Homo sapiens Neuronal membrane glycoprotein M6-b (GPM6B) [Q13491]

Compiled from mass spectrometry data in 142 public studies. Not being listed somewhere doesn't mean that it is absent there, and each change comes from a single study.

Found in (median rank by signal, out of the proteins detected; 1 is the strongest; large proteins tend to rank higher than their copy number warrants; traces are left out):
- brainstem | #69 of 4000 (1 study)
- dentate gyrus | #150 of 4900 (1 study)
- amygdala | #99 of 1700 (1 study)
- temporal cortex | #210 of 5300 (1 study)
- medulla oblongata | #210 of 2900 (1 study)
- hippocampal graft (Homo sapiens with Mus musculus) | #340 of 7600 (1 study)
- high-grade glioma | #280 of 4600 (1 study)
- substantia nigra | #340 of 4800 (3 studies, 200 to 740)
- differentiated neural progenitor cells | #410 of 5900 (1 study)
- inner limiting membrane | #140 of 670 (1 study)
- cerebellum | #350 of 3700 (4 studies, 310 to 1700)
- prefrontal cortex | #420 of 5000 (2 studies, 380 to 460)
- LGG275 astrocytoma cells | #450 of 5300 (1 study)
- olfactory bulb | #370 of 3000 (2 studies, 97 to 640)
- epiretinal membrane | #230 of 1200 (1 study)
- frontal cortex | #420 of 3700 (5 studies, 310 to 670)
- brain | #480 of 4700 (5 studies, 92 to 1700)
- iPSC-derived astrocytes (Homo sapiens with JC polyomavirus) | #620 of 7600 (1 study)
- occipital cortex | #460 of 3800 (1 study)
- parietal cortex | #490 of 3700 (1 study)
- white matter | #390 of 2000 (6 studies, 130 to 830)
- retina | #580 of 4100 (2 studies, 470 to 690)
- cerebral cortex | #680 of 5500 (5 studies, 300 to 1000)
- motor cortex | #650 of 3000 (1 study)
- hippocampus | #810 of 4100 (4 studies, 110 to 2100)
- dorsolateral prefrontal cortex | #800 of 2800 (1 study)
- temporal lobe | #1000 of 3800 (1 study)
- brain organoids (Homo sapiens with Oropouche virus) | #1400 of 5200 (1 study)
- perirhinal cortex | #1400 of 4900 (1 study)
- entorhinal cortex | #1400 of 4800 (1 study)
- premotor cortex | #1300 of 3700 (1 study)
- iPSC-derived dopaminergic neurons | #2000 of 8800 (1 study)
- CA1 region of hippocampus | #1700 of 5300 (1 study)
- glioblastoma | #2300 of 8300 (2 studies, 2200 to 2300)
- glioblastoma stem cells | #1300 of 2500 (1 study)
- iPSC-derived astrocytes | #2100 of 6800 (3 studies, 640 to 2800)
- iPSC-derived neural stem cells (Homo sapiens with Zika virus) | #1000 of 1500 (1 study)
- induced pluripotent stem cells | #2500 of 7900 (6 studies, 1600 to 4100)
- cerebral organoids | #2200 of 6100 (7 studies, 890 to 2500)
- Ewing sarcoma cells | #2600 of 7300 (1 study)
- iPSC-derived neurons | #2700 of 6900 (5 studies, 1000 to 3300)
- melanoma cells | #2800 of 7400 (1 study)
- olfactory mucosa | #1900 of 3300 (1 study)
- U251 cells | #2300 of 4500 (2 studies, 2200 to 2400)
- cortical organoids | #2400 of 4900 (3 studies, 780 to 2600)
- K029A cells | #2900 of 6600 (1 study)
- iPSC-derived midbrain dopaminergic neurons | #3000 of 6800 (2 studies, 2600 to 3400)
- neural progenitor cells | #3200 of 7500 (2 studies, 2200 to 4200)
- RH36 cells | #2600 of 4300 (1 study)
- craniopharyngioma | #2800 of 5300 (1 study)
- embryonic stem cells | #3600 of 8100 (4 studies, 3100 to 6100)
- iPSC-derived neuronal cells | #3600 of 7600 (1 study)
- medulloblastoma tumor | #3800 of 8300 (1 study)
- embryoid bodies | #3600 of 7200 (1 study)
- MAST109 cells | #4000 of 8700 (1 study)
- midbrain organoids | #3500 of 6300 (1 study)
- iPSC-derived cardiomyocytes | #4700 of 11000 (1 study)
- stem cell-derived cerebral organoids | #3400 of 5600 (1 study)
- iPSC-derived neural cells | #4200 of 8300 (1 study)
- Mast97 cells | #4400 of 8700 (1 study)
- neural stem cells | #4500 of 8400 (2 studies, 3900 to 5100)
- thoracic aorta | #4100 of 6800 (1 study)
- medulloblastoma | #4400 of 7700 (2 studies, 3800 to 5000)
- MEL202 R625G-DEG cells | #4500 of 7900 (1 study)
- SK-N-BE(2) cells | #4400 of 7600 (1 study)
- HEK293 cells | #4900 of 9000 (2 studies, 4000 to 5700)
- retinal pigment epithelium | #4500 of 7100 (1 study)
- KCNR cells | #5200 of 8700 (1 study)
- ovarian tumor | #6000 of 8900 (1 study)

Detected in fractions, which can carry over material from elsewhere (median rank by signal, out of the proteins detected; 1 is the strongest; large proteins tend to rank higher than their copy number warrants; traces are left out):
- brain, extracellular vesicles | #44 of 2400 (2 studies, 25 to 63)
- brain white matter, myelin | #110 of 4600 (1 study)
- white matter, extracellular vesicles | #220 of 3500 (1 study)
- OMM2.5 cells, extracellular vesicles | #180 of 1600 (1 study)
- prefrontal cortex, small extracellular vesicles | #110 of 510 (1 study)
- middle frontal gyrus, membranes | #200 of 1700 (1 study)
- iPSC-derived motor neurons, synaptosomes | #290 of 3300 (1 study)
- cerebral organoids, extracellular vesicles | #190 of 1300 (1 study)
- prefrontal cortex, large extracellular vesicles | #180 of 1100 (1 study)
- spinal cord, synaptoneurosomes | #660 of 5500 (1 study)
- frontal cortex, aggregate-depleted supernatant | #380 of 1500 (1 study)
- substantia nigra, neuromelanin granules | #400 of 1800 (1 study)
- induced pluripotent stem cells, mitochondria-enriched membranes | #570 of 3300 (1 study)
- lung, extracellular vesicles | #490 of 1800 (1 study)
- iPSC-derived astrocytes, extracellular vesicles | #720 of 3600 (1 study)
- angular gyrus, Sarkosyl-soluble fraction | #810 of 4000 (1 study)
- SK-N-BE(2)-C cells, plasma membrane | #940 of 4900 (1 study)
- retina, RIPA buffer extract | #930 of 4600 (1 study)
- hippocampus, RIPA buffer extract | #900 of 4200 (1 study)
- cerebral cortex, synaptoneurosomes | #1100 of 5400 (1 study)
- Expi293F cells, extracellular vesicles | #800 of 2900 (1 study)
- iPSC-derived astrocytes, extracellular vesicles (Homo sapiens with JC polyomavirus) | #940 of 3600 (1 study)
- angular gyrus, sarkosyl-insoluble fraction | #1400 of 7500 (1 study)
- amniotic fluid, extracellular vesicles | #930 of 3400 (1 study)
- cerebral cortex, microvessels | #1600 of 6100 (1 study)
- NGP cells, plasma membrane | #1600 of 5500 (1 study)
- glioblastoma cells, mitochondria-associated membranes | #2200 of 7500 (1 study)

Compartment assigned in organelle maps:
- plasma membrane | iNeurons

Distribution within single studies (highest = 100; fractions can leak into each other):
- soft tissue cancer cell lines 100, central nervous system cancer cell lines 84, bone cancer cell lines 11, thyroid cancer cells 5, down to stomach cancer cell lines 3
- SUM149PT cells 100, T47D cells 71, MDA-MB-157 cells 59, HCC38 cells 54, down to MCF7 cells 39
- induced pluripotent stem cells 100, embryoid bodies 47, foreskin fibroblasts 4
- embryonic stem cells 100, embryoid bodies 30, foreskin fibroblasts 12
- SH-4 cells 100, SK-MEL-3 cells 35, SK-MEL-1 cells 31, G-361 cells 12, down to RPMI-7951 cells 8
- NALM-16 cells 100, Kasumi-10 cells 91, SUP-B15 cells 73, HAL-01 cells 71, down to MOLT-16 cells 3

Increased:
- extracellular vesicles isolated from human amniotic fluid; term vs second trimester gestation: 2x (n=6)
- primary human brain astrocytes cultured from healthy cortical tissue; SARS-CoV-2 infection vs mock: 1.5x (n=3)
- primary human brain astrocytes cultured from healthy cortical tissue; HIV-1 and SARS-CoV-2 co-infection vs mock: 1.4x (n=3)
- human cerebral organoids derived from stem cells; day 43 vs day 0 of differentiation: 1.8x (n=4)
- human cerebral organoids derived from stem cells; day 70 vs day 0 of differentiation: 2.7x (n=4)
- human cerebral organoids derived from stem cells; day 120 vs day 0 of differentiation: 2.8x (n=4)
- 10-week cortical organoids differentiated from human induced pluripotent stem cells vs human induced pluripotent stem cells (UCLiOO017-A-1 line); cortical organoids (IDMA medium) vs undifferentiated iPSCs: 12x (n=3)
- 10-week cortical organoids differentiated from human induced pluripotent stem cells vs human induced pluripotent stem cells (UCLiOO017-A-1 line); cortical organoids (BrainPhys medium) vs undifferentiated iPSCs: 11x (n=3)
- human neural stem cells differentiated in culture for 14 days vs human neural stem cells in culture; 14 days of differentiation (PBS) vs undifferentiated: 3.7x (n=3)
- human induced pluripotent stem cells 201B7 vs human dermal fibroblasts HDF1388 in culture; iPSC 201B7 vs parental dermal fibroblasts: quantified only in iPSC (n=3)
- human KOLF2.1J iPSCs differentiated into neurons in culture; day 3 of neuronal differentiation vs undifferentiated iPSCs: 3.4x (n=5)
- human KOLF2.1J iPSCs differentiated into neurons in culture; day 7 of neuronal differentiation vs undifferentiated iPSCs: 7.4x (n=5)
- human KOLF2.1J iPSCs differentiated into neurons in culture; day 10 of neuronal differentiation vs undifferentiated iPSCs: 6.4x (n=5)
- human KOLF2.1J iPSCs differentiated into neurons in culture; day 14 of neuronal differentiation vs undifferentiated iPSCs: 7x (n=5); this study has 2 more such comparisons
- human NGN3-inducible iPSC-derived neurons (NGN3m line) differentiated in culture; day 5 vs day 3 of doxycycline-induced NGN3 differentiation: 3.6x (n=3)
- human K029A melanoma cells; pitavastatin (24 h) vs DMSO, in BRAF-inhibitor resistant cells: 2.4x (n=3)
- immortalized human KM155C25 skeletal muscle satellite cells; differentiation day 1 (24 h) vs proliferating myoblasts (day -1): 6.9x (n=3)
- immortalized human KM155C25 skeletal muscle satellite cells; differentiation day 2 (48 h) vs proliferating myoblasts (day -1): 9.7x (n=3)
- immortalized human KM155C25 skeletal muscle satellite cells; differentiation day 3 (72 h) vs proliferating myoblasts (day -1): 9.6x (n=3)
- immortalized human KM155C25 skeletal muscle satellite cells; differentiation day 4 (96 h) vs proliferating myoblasts (day -1): 8.7x (n=3)
- human LUHMES cells differentiated towards neurons in culture; day 15 of differentiation vs day 0, wild type: 4.4x (n=3)
- human RD embryonal rhabdomyosarcoma cells; STAU1 knockdown vs control: 9.1x (n=3)
- human ReNcell neural stem cells differentiated into neurons; day 3 vs day 0 of neuronal induction, 2D culture: 1.8x (n=2)
- human ReNcell neural stem cells differentiated into neurons; day 8 vs day 0 of neuronal induction, 2D culture: 3.4x (n=2)
- human ReNcell neural stem cells differentiated into neurons; day 18 vs day 0 of neuronal induction, 2D culture: 2x (n=2)
- human ReNcell neural stem cells differentiated into neurons; day 3 vs day 0 of neuronal induction, 3D culture: 2.6x (n=2); this study has 2 more such comparisons
- human U251 glioblastoma cells; 10 µM L41 (72 h) vs untreated: 1.5x (n=3)

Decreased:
- human ASC/TERT1 adipose-derived mesenchymal stem cells carrying an empty vector; osteogenic induction for 14 days vs growth medium (day 0), mock control cells: 3.3x (n=3)
- surgically resected breast tissue from patients with triple-negative breast cancer; triple-negative breast tumor vs matched adjacent non-tumor tissue: 4.3x (n=9)
- embryoid bodies differentiated from human hi12 iPSCs vs human hi12 induced pluripotent stem cells; embryoid bodies vs iPSCs: 2.1x (n=3)
- embryoid bodies differentiated from human HS980 embryonic stem cells vs human HS980 embryonic stem cells; embryoid body differentiation vs undifferentiated stem cells: 3.3x (n=3)
- small extracellular vesicles from the supernatant of human iPSC-derived astrocytes; JC polyomavirus infection (day 14) vs mock infection: 2.1x (n=4)
- small extracellular vesicles from the supernatant of human iPSC-derived astrocytes; JC polyomavirus infection (day 21) vs mock infection: 2.6x (n=4)
- small extracellular vesicles from the supernatant of human iPSC-derived astrocytes; JC polyomavirus infection (day 28) vs mock infection: 3.2x (n=4)
- small extracellular vesicles from the supernatant of human iPSC-derived astrocytes; TNFα and IL-1β stimulation (14 days) vs unstimulated: 1.7x (n=5)
- human induced pluripotent stem cells differentiated into keratinocytes in culture; day 17 of differentiation vs day 0: quantified only in Day 0 (n=5)
- human Ff-I01 iPSCs differentiated into hepatocyte-like cells in 2D culture; day 4 of differentiation vs day 0 iPSCs: 3.1x (n=2)
- human Ff-I01 iPSCs differentiated into hepatocyte-like cells in 2D culture; day 7 of differentiation vs day 0 iPSCs: 1.6x (n=3)
- human Ff-I01 iPSCs differentiated into hepatocyte-like cells in 2D culture; day 9 of differentiation vs day 0 iPSCs: 2.3x (n=3)
- human Ff-I01 iPSCs differentiated into hepatocyte-like cells in 2D culture; day 11 of differentiation vs day 0 iPSCs: 5.2x (n=3); this study has 3 more such comparisons
- human K029A melanoma cells; chronic BRAF-inhibitor resistant vs parental, both DMSO-treated: 63x (n=3)
- Mel-167 circulating melanoma tumor cell line with doxycycline-inducible CTTN shRNA; doxycycline-induced CTTN knockdown vs uninduced: 1.6x (n=3)
- human induced pluripotent stem cell-derived retinal pigment epithelium monolayers; 12 h after enzymatic dissociation vs undissociated monolayer: 2.1x (n=3)
- human induced pluripotent stem cell-derived retinal pigment epithelium monolayers; 48 h after enzymatic dissociation vs undissociated monolayer: 2x (n=3)
- human pluripotent stem cells differentiating into cerebral organoids; 4 days vs 0 min of differentiation: 1.7x (n=4)
- tissue-engineered human veins; reconditioning with whole blood vs decellularized: 2.2x (n=15)

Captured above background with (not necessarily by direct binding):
- anti-FLAG pull-downs from human HEK Flp-In T-REx 293 cells; N-terminally FLAG-HA-tagged FAM98A pull-down vs parental cells without construct: 2.3x (n=3)
- cell surface of human 293T cells; biotinylated glycoproteins vs non-biotinylated background, TECPR2 mutant cells: quantified only in MUT surface (n=4)
- probe-labelled, click-enriched proteins from human HEK293T cells overexpressing ZDHHC20; ZDHHC20(Y181G) vs wild-type ZDHHC20, both labelled with 18-Bz probe: quantified only in Y181G mutant (n=4)
- acyl-biotin exchange pull-downs from human HEK293T cells; with hydroxylamine vs without hydroxylamine: quantified only in with hydroxylamine (n=2)
- streptavidin pull-downs from patient-derived glioblastoma culture U3047MG; endocytosed biotinylated capture vs control capture, hypoxia: 14x (n=3)

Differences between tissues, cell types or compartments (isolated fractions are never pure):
- extracellular vesicles isolated by density gradient from postmortem brain tissue of individuals with Alzheimer's disease; density fraction 7 (mitochondria-enriched EVs) vs fraction 4 (endo-lysosomal-enriched EVs): 2.5x lower (n=8)
- extracellular vesicles isolated by density gradient from postmortem brain tissue of individuals with Alzheimer's disease; density fraction 8 vs fraction 1: 3.6x lower (n=5)
- cortical brain tissue of healthy adult humans; isolated cerebral vessels vs bulk cortical tissue: 5.6x lower (n=4)
- Homo sapiens; fibroblasts vs iPSCs: 21x lower (n=3)
- Homo sapiens; foreskin fibroblasts vs HS980 embryonic stem cells: 7.9x lower (n=3)
- Homo sapiens; HT-29 cells vs iPSCs: 36x lower (n=3)
- Homo sapiens; hiPS cells vs HEK293 cells, both carrying inducible KRAB-dCas9: 11x higher (n=3)
- sorted cells of the IDH1-mutant astrocytoma-derived line LGG275 after growth factor withdrawal; CD44-negative GLAST-negative oligodendrocyte-like cells vs CD44-positive GLAST-positive astrocyte-like cells: 1.9x lower (n=3)
- Homo sapiens prefrontal cortex; large EVs vs small EVs, both from non-demented controls: 2.3x lower (n=3, technical repeats)
- Homo sapiens; RKO cells vs iPSCs: 19x lower (n=3)